== patZ – Peptidyl-lysine N-acetyltransferase PatZ in Escherichia coli [P76594] ==

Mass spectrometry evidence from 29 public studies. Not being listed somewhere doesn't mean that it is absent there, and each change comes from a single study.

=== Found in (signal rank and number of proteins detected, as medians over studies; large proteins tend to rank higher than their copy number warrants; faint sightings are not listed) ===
  cultured cells (Escherichia coli with Piromyces finnis): rank 640 of 1600 (1 study)
  cultured cells (Escherichia coli with Escherichia phage hildybeyeler): rank 890 of 2400 (1 study)
  biofilm: rank 920 of 2100 (2 studies, 790 to 1000)
  cultured cells (Escherichia coli with Eggerthella lenta): rank 880 of 1300 (1 study)
  cultured cells: rank 1100 of 2000 (22 studies, middle half 900 to 1200)
  cultured cells (Escherichia coli with Escherichia virus T7): rank 1500 of 2700 (1 study)

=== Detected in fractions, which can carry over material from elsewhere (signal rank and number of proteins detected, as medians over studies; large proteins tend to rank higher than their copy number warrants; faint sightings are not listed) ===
  cultured cells, protein aggregates: rank 330 of 2400 (1 study)

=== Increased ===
  Escherichia coli clinical strain B36 cells | human serum vs RPMI medium, 2 h | 1.5x (n=6)
  Escherichia coli BW25113 cells grown in Mueller Hinton broth, exponential phase | tolC ybjP double deletion vs wild type, exponential phase | 1.7x (n=3)

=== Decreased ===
  Escherichia coli W3110 Δrha cells carrying a rhamnose-inducible expression vector, grown in LB | periplasmic hGH production (DsbA signal peptide) vs empty vector | 10x (n=3)
  Escherichia coli W3110 Δrha cells carrying a rhamnose-inducible expression vector, grown in LB | periplasmic hGH production (Hbp signal peptide) vs empty vector | 1.9x (n=3)
  Escherichia coli K-12 cells growing in LB | 90 min outgrowth vs stationary phase (0 min) | 30x (n=2)
  Escherichia coli K-12 MG1655 cells grown in Gutnick minimal medium and nitrogen-starved for 24 h | sdsR deletion vs wild type | 1.7x (n=3)
  Escherichia coli K-12 MG1655 cells grown in Gutnick minimal medium and nitrogen-starved for 24 h | hfq deletion vs wild type | 1.4x (n=3)
  Escherichia coli ATCC 25922 grown to early stationary phase in Mueller-Hinton broth | nitroxoline-resistant mutant M10 vs wild type | 1.8x (n=4)
  Escherichia coli ATCC 25922 cells grown in LB to early stationary phase | corramycin (0.125x MIC) vs DMSO | 2.4x (n=4)